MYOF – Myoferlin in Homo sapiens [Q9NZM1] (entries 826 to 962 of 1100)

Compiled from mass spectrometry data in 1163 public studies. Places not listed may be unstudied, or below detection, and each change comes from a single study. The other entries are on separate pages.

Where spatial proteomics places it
• plasma membrane — MRC-5 cells, fibroblasts, CFBE41o- cells
• Golgi apparatus, including endosome and lysosome (UniProt gives cell membrane and nucleus) — HCC827 cells, MCF7 cells
• nucleus — HCT116 cells

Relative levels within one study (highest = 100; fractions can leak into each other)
• biliary tract cancer cell lines 100, kidney cancer cell lines 95, pleura cancer cell lines 93, pancreas cancer cell lines 75, down to haematopoietic and lymphoid cancer cell lines 9
• hCMEC/D3 cells plasma membrane 100, HBMEC/ciB cells plasma membrane 55, hCMEC/D3 cells crude membranes 50, HBMEC/ciB cells crude membranes 32
• BT-549 cells 100, HCC70 cells 93, HCC1954 cells 67, HCC1937 cells 61, down to SK-BR-3 cells 29
• HCC1143 cells 100, SUM149PT cells 78, HCC1419 cells 67, MCF7 cells 65, down to BT-20 cells 40
• MDA-MB-231 cells 100, BT-549 cells 98, MDA-MB-468 cells 51, HCC1937 cells 42, down to SUM185PE cells 24
• hepatic stellate cells 100, liver sinusoidal endothelial cells 39, Kupffer cells 15
• foreskin fibroblasts 100, embryoid bodies 7, induced pluripotent stem cells 7
• HT-29 cells 100, induced pluripotent stem cells 18, RKO cells 10
• foreskin fibroblasts 100, embryoid bodies 21, embryonic stem cells 14
• foreskin fibroblasts 100, embryoid bodies 50, embryonic stem cells 20
• A-498 cells 100, ACHN cells 89, Caki-1 cells 64, ECRF24 cells 62, down to Caki-2 cells 45
• OCI-AML3 cells 100, MM6 cells 30, Mono-Mac-6 cells 14, OCI-AML5 cells 8, down to NB4 cells 1
• RPMI-7951 cells 100, SK-MEL-3 cells 82, A375 cells 54, SH-4 cells 21, down to G-361 cells 10
• Kasumi-10 cells 100, CCRF-SB cells 56, COG-LL-394h cells 37, MHH-CALL-4 cells 34, down to KARPAS-45 cells 5
• SU.86.86 cells 100, KYSE-270 cells 29
• Hs 766T cells 100, AsPC-1 cells 39, PL45 cells 25, MIA PaCa-2 cells 3
• foreskin fibroblasts 100, 2102Ep cells 2
• PNT2 cells membranes 100, Caco-2 cells membranes 70, SK-BR-3 cells membranes 5
• MKN cells 100, HFE cells 12, NUGC cells 1
• iPSC-derived endothelial cells 100, HUVEC 88, induced pluripotent stem cells 6
• fractions of trophectoderm stem cells: extracellular vesicles 100, nanovesicles 92, whole 42
• CAL-33 cells 100, HEK293T cells 15, SK-N-AS cells 11, Jurkat cells 10
• RPE1 cells 100, HCT116 cells 34, U2OS cells 13, HEK293T cells 2
• HLE cells 100, HLF cells 98, PH5CH hepatocytes 57, SNU-387 cells 51, down to HepG2 cells 1
• NCI-H2030 cells 100, MCF7 cells 35, NCI-H1975 cells 29, LPS141 cells 27, down to Jurkat cells 3
• AsPC-1 cells 100, HPAC cells 95, Panc 10.05 cells 87, SW1990 cells 80, down to MIA PaCa-2 cells 31
• A549 cells 100, GAMG cells 85, MCF7 cells 13, U2OS cells 5, down to Jurkat cells 1
• HLE cells 100, HLF cells 98, PH5CM-LTb1 cells 68, PH5CH-LTm cells 66, down to HepG2 cells 1
• NCI-H1975 cells culture medium 100, NCI-H23 cells culture medium 56, NCI-H1437 cells culture medium 49
• astrocytes 100, GIN31 cells 46, GIN28 cells 32, GIN8 cells 29
• ES-2 cells 100, IGROV1 cells 42, SK-OV-3 cells 40, OVSAHO cells 38, down to A2780 cells 7
• NOMO-1 cells 100, K562 cells 30, MOLM-16 cells 17
• BT-549 cells 100, MDA-MB-231 cells 82, MCF10A cells 30
• fractions of MDA-MB-231 cells: large extracellular vesicles 100, motile vesicles 74, blebbisomes 65, small extracellular vesicles 43

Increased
• 6 Gy irradiation (48 h) vs untreated, in PBRM1 knockout cells [human 1BR3-hTERT immortalized fibroblasts]: 1.5-fold (n=2)
• CR-1-31-B (10 nM, 36 h) vs DMSO [human A375 melanoma cells]: 2-fold (n=4)
• BRAF-inhibitor-resistant A375R vs parental A375, both DMSO-treated [BRAF-inhibitor-resistant human A375R melanoma cells selected with PLX4032 vs human A375 melanoma cells]: 1.9-fold (n=4)
• bleomycin (60 ug/mL, 72 h) vs DMSO control [human A549 lung adenocarcinoma cells]: 1.6-fold (n=5)
• cisplatin vs dimethylformamide vehicle [human A549 lung carcinoma cells]: 1.7-fold (n=5)
• SARS-CoV-2 infection (24 h) vs mock [human A549-ACE2 cells]: 1.9-fold (n=4)
• doxycycline-induced EWSR1-FLI1 knockdown vs untreated [human A673 Ewing sarcoma cells with doxycycline-inducible EWSR1-FLI1 shRNA]: 2.8-fold (n=3)
• TGS1 knockdown vs control shRNA [human acute myeloid leukaemia cells]: 3-fold (n=3)
• term vs second trimester gestation [extracellular vesicles isolated from human amniotic fluid]: 4.5-fold (n=6)
• 50 µM morphine (24 h) vs untreated [extracellular vesicles released by primary human brain microvascular endothelial cells grown in culture]: 1.6-fold (n=3)
• BT-549 triple-negative breast cancer cells vs non-tumorigenic MCF-10A cells [human BT-549 breast cancer cells vs human MCF-10A breast epithelial cells]: 3.4-fold (n=9)
• 1% O2 vs 20% O2 for 7 days [primary human coronary artery endothelial cells cultured for 7 days]: 2-fold (n=5)
• PIM3 overexpression vs empty vector control [stably transduced human cultured cells]: 1.8-fold (n=3)
• STM METTL3 inhibitor vs DMSO [cultured human cells]: 1.4-fold (n=4)
• embryoid body differentiation vs undifferentiated stem cells [embryoid bodies differentiated from human H9 embryonic stem cells vs human H9 embryonic stem cells]: 1.4-fold (n=3)
• embryoid body differentiation vs undifferentiated stem cells [embryoid bodies differentiated from human HS980 embryonic stem cells vs human HS980 embryonic stem cells]: 2.4-fold (n=3)
• active eosinophilic esophagitis vs controls without active disease [esophageal biopsies from people]: 2.8-fold (n=15)
• cerebral amyloid angiopathy vs non-demented controls (Braak 0-3) [frontal cortex tissue homogenates from human donors]: 1.6-fold (n=5)
• YRDC knockdown vs control knockdown, both in high threonine medium [human GSC456 glioblastoma stem cells]: 1.8-fold (n=4)
• chloroquine vs untreated [human Hap1 cells]: 4.8-fold (n=2)
• ATP5F1B knockout vs wild type [human HEK293 cells]: quantified only in ATP5F1B KO (n=3)
• SDHA knockout vs control [human HEK293 cells]: quantified only in SDHA KO (n=3)
• hypoxia (1% O2, 1 week) vs normoxia (21% O2) [human HEK293 wild-type cells]: 4.7-fold (n=3)
• low-dose deoxynivalenol vs DMSO vehicle [differentiated human HepaRG hepatocyte-like cells]: 1.5-fold (n=4)
• middle-dose deoxynivalenol vs DMSO vehicle [differentiated human HepaRG hepatocyte-like cells]: 1.9-fold (n=4)
• high-dose deoxynivalenol vs DMSO vehicle [differentiated human HepaRG hepatocyte-like cells]: 2.6-fold (n=4)
• serum-free substitute vs fetal bovine serum at seeding, 2 weeks culture [3D spheroids of primary human hepatocytes]: quantified only in Serum-free week 2 (n=4)
• 50 µM mitragynine (24 h) vs DMSO vehicle [human HT-29 colorectal adenocarcinoma cells]: 1.8-fold (n=5)
• ionizing radiation-induced senescence vs proliferating cells [human hTERT RPE-1 retinal pigment epithelial cells]: 1.6-fold (n=4)
• 10 mM FAC vs untreated [human Huh7 hepatoma cells]: 1.6-fold (n=4)
• 10 mM FAC with copper vs untreated [human Huh7 hepatoma cells]: 1.7-fold (n=4)
• induced hepatocytes vs iPSCs, both control [induced hepatocytes differentiated from human iPSCs in culture vs human induced pluripotent stem cells]: 6.4-fold (n=5)
• Ngn2-induced neurons (18 days) vs hiPSCs [human hiPSC-derived Ngn2-induced neurons vs human hiPSCs]: 8.6-fold (n=2)
• day 4 vs day 0 of neuronal differentiation [H9 human embryonic stem cells differentiating into induced neurons by NGN2 induction]: 4.4-fold (n=2)
• day 6 vs day 0 of neuronal differentiation [H9 human embryonic stem cells differentiating into induced neurons by NGN2 induction]: 4-fold (n=2)
• day 8 vs day 0 of neuronal differentiation [H9 human embryonic stem cells differentiating into induced neurons by NGN2 induction]: 2.6-fold (n=2)
• day 10 vs day 0 of neuronal differentiation [H9 human embryonic stem cells differentiating into induced neurons by NGN2 induction]: 1.5-fold (n=2)
• ATG12 knockout vs wild type [human H9 embryonic stem cell-derived induced neurons at day 20 of differentiation]: 1.4-fold (n=4)
• day 60 vs day 5 of maturation, wild type [human iPSC-derived cardiomyocytes]: 2.5-fold (n=3)
• day 60 vs day 5 of maturation, cTnC D65A mutant [human iPSC-derived cardiomyocytes]: 3.8-fold (n=3)
• iPSC-derived endothelial cells (day 21) vs undifferentiated iPSCs [human iPSC-derived endothelial cells vs human induced pluripotent stem cells]: 18-fold (n=3)
• day 17 of differentiation vs day 0 [human induced pluripotent stem cells differentiated into keratinocytes in culture]: 29-fold (n=5)
• IFNγ plus LPS (48 h) vs untreated [macrophages differentiated from human induced pluripotent stem cells]: 1.8-fold (n=3)
• IFNγ plus LPS vs IL-4 (48 h) [macrophages differentiated from human induced pluripotent stem cells]: 2-fold (n=3)
• day 7 of differentiation vs day 0 iPSCs [human Ff-I01 iPSCs differentiated into hepatocyte-like cells in 2D culture]: 2.1-fold (n=3)
• day 9 of differentiation vs day 0 iPSCs [human Ff-I01 iPSCs differentiated into hepatocyte-like cells in 2D culture]: 5-fold (n=3)
• day 11 of differentiation vs day 0 iPSCs [human Ff-I01 iPSCs differentiated into hepatocyte-like cells in 2D culture]: 13-fold (n=3)
• day 13 of differentiation vs day 0 iPSCs [human Ff-I01 iPSCs differentiated into hepatocyte-like cells in 2D culture]: 20-fold (n=3); this study has 2 more such comparisons
• chronic BRAF-inhibitor resistant vs parental, both DMSO-treated [human K029A melanoma cells]: 12-fold (n=3)
• HFrEF with right ventricular dysfunction vs non-failing donor hearts [left ventricular myocardium of human hearts]: 2.5-fold (n=10)
• hepatocellular carcinoma tumor vs adjacent non-tumor tissue [liver tissue from patients with hepatocellular carcinoma]: 3.9-fold (n=124)
• lymphocyte-rich hepatocellular carcinoma vs adjacent normal tissue [formalin-fixed paraffin-embedded liver tissue from patients with hepatocellular carcinoma]: 4.7-fold (n=13)
• hepatocellular carcinoma tumor vs adjacent non-tumorous liver [immune cell-depleted cell pellets (tumor, hepatocyte and stromal cells) from liver tissue of patients with hepatocellular carcinoma]: 5.3-fold (n=29)
• severe alcohol-related hepatitis vs healthy liver [RIPA-soluble protein fraction of human liver tissue]: 9.6-fold (n=11)
• alcohol-related cirrhosis vs healthy liver [RIPA-soluble protein fraction of human liver tissue]: 4.9-fold (n=11)
• severe alcohol-related hepatitis vs alcohol-related cirrhosis [RIPA-insoluble protein fraction of human liver tissue]: 2.1-fold (n=11)
• CL1-5 cell line vs CL1-0 cell line [membrane proteins from human lung adenocarcinoma cell lines]: 160-fold (n=3)
• M1 macrophages vs monocytes [monocyte-derived myeloid cells from healthy human blood donors vs monocytes from healthy human blood donors]: 6.3-fold (n=3)
• M2 macrophages vs monocytes [monocyte-derived myeloid cells from healthy human blood donors vs monocytes from healthy human blood donors]: 3.9-fold (n=3)
• palbociclib (7 days) vs DMSO, in serum-containing medium [human MDA-MB-231 breast cancer cells]: 2.3-fold (n=2)
• palbociclib (7 days) vs DMSO, serum-free medium for the last 24 h [human MDA-MB-231 breast cancer cells]: 2.1-fold (n=3)
• palbociclib (7 days) vs DMSO [serum-free culture medium of human MDA-MB-231 breast cancer cells]: 1.6-fold (n=3)
• MDA-MB-231 triple-negative breast cancer cells vs non-tumorigenic MCF-10A cells [human MDA-MB-231 breast cancer cells vs human MCF-10A breast epithelial cells]: 2.7-fold (n=9)
• radioresistant vs parental (radiosensitive) [human MDA-MB-231 triple-negative breast cancer cells]: 1.6-fold (n=3)
• PMA (96 h) vs untreated [human MO3.13 oligodendroglial cell line]: 2-fold (n=3)
• wild-type COX4I1 cDNA vs empty vector [mitochondria isolated from COX4I1-knockout human MOLM-13 leukemia cells]: 2.6-fold (n=3)
• interferon gamma (M1 polarisation) vs M-CSF-only control [surface proteins of human monocyte-derived macrophages differentiated in culture from CD14+ blood monocytes]: 2.1-fold (n=2)
• M1 polarization (LPS + IFN-gamma) vs M2 polarization (IL-4 + IL-13) [in vitro polarized macrophages derived from blood monocytes of healthy donors]: 2.5-fold (n=3)
• CAF-induced MDSC vs immature dendritic cells [monocyte-derived myeloid cells from healthy human blood donors]: 3.3-fold (n=3)
• DOT1L inhibitor plus EZH2 inhibitor vs DMSO [human OCI-Ly8 diffuse large B cell lymphoma cells]: 1.9-fold (n=4)
• pancreatic ductal adenocarcinoma vs normal [formalin-fixed paraffin-embedded pancreas tissue from people]: 27-fold (n=9)
• day 59 duct-like organoids vs day 13 pancreatic progenitors [pancreatic cells differentiated in vitro from human embryonic stem cell line HUES8]: 1.3-fold (n=3)
• doxycycline-induced EWSR1-FLI1 knockdown vs untreated [human RD-ES Ewing sarcoma cells with doxycycline-inducible EWSR1-FLI1 shRNA]: 3-fold (n=3)
• day 18 vs day 0 of neuronal induction, 3D culture [human ReNcell neural stem cells differentiated into neurons]: 1.4-fold (n=2)
• 12 h after enzymatic dissociation vs undissociated monolayer [human induced pluripotent stem cell-derived retinal pigment epithelium monolayers]: 1.3-fold (n=3)
• 48 h after enzymatic dissociation vs undissociated monolayer [human induced pluripotent stem cell-derived retinal pigment epithelium monolayers]: 2-fold (n=3)
• HFrEF with right ventricular dysfunction vs non-failing donor hearts [right ventricular myocardium of human hearts]: 4-fold (n=10)
• vemurafenib-resistant vs vemurafenib-sensitive parental cells [human RKO colon carcinoma cells]: 2.5-fold (n=7)
• 10 µM TBBPA vs DMSO (8 days) [in vitro differentiated human SGBS adipocytes]: 1.7-fold (n=4)
• DOT1L inhibitor plus EZH2 inhibitor vs DMSO [human SU-DHL-6 diffuse large B cell lymphoma cells]: quantified only in Combination (n=4)
• MZ1-resistant vs parental [human SUM159 breast cancer cells]: 1.8-fold (n=4)
• hypoxia vs normoxia, both at pH 6.4 [human SW1222 colorectal cancer cells]: 1.8-fold (n=3)
• acidic pH 6.4 vs pH 7.4, both in hypoxia [human SW1222 colorectal cancer cells]: 1.5-fold (n=3)
• oxaliplatin vs untreated, both with scramble siRNA [human SW620 colorectal cancer cells]: 2.6-fold (n=3)
• OGT knockdown vs scramble siRNA, both with oxaliplatin [human SW620 colorectal cancer cells]: 1.9-fold (n=3)
• oxaliplatin vs untreated, both with OGT knockdown [human SW620 colorectal cancer cells]: 2.3-fold (n=3)
• SW620 vs SW480 cells [human SW620 colorectal adenocarcinoma cells vs human SW480 colorectal adenocarcinoma cells]: 2.2-fold (n=3)
• 40 nM bis-HTE-dd-cGAMP for 18 h vs untreated [human THP-1 monocytic cells]: 2.5-fold (n=4)
• PMA-differentiated M0 macrophages vs undifferentiated THP-1 monocytes [PMA-differentiated human THP-1 macrophages vs human THP-1 cells]: 5.9-fold (n=3)
• chloroquine vs untreated [small extracellular vesicles from human triple-negative breast cancer cells]: 1.3-fold (n=3)
• 2% DMSO vs N2B27 medium without DMSO [human naive pluripotent stem cells differentiated in 2D culture toward trophectoderm]: 2.5-fold
• prostratin vs untreated [human U1 promonocytic cells latently infected with HIV-1]: 2.1-fold (n=3)
• DON vs untreated [human U1 promonocytic cells latently infected with HIV-1]: 1.3-fold (n=3)
• DON plus prostratin vs untreated [human U1 promonocytic cells latently infected with HIV-1]: 1.4-fold (n=3)
• prostratin vs untreated [human U937 promonocytic cells]: 1.4-fold (n=3)

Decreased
• 22Rv1 prostate cancer cells vs benign RWPE-1 cells, both in MEM [human 22Rv1 prostate cancer cells vs human RWPE-1 benign prostate epithelial cells]: 41-fold (n=3)
• thalidomide-degrader-resistant vs parental [human A1847 ovarian cancer cells]: 1.7-fold (n=4)
• adrenocortical tumour vs normal adrenal tissue [adrenal gland tissue from children]: 2-fold (n=32)
• about 31-33 weeks vs about 20 weeks of gestation [albumin-depleted amniotic fluid from pregnant women]: 1.4-fold (n=7)
• ERRα shRNA knockdown vs control shRNA [human Caki-1 clear cell renal carcinoma cells]: 2-fold (n=3)